**MRPL4 Large ribosomal subunit protein uL4m, Bos taurus**

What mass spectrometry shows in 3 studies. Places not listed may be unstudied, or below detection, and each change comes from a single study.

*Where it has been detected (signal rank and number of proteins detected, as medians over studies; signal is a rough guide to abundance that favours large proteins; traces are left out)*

granulosa cells: rank 1800 of 4100 (1 study)
kidney: rank 2600 of 5200 (1 study)
myoblasts: rank 2600 of 4800 (1 study)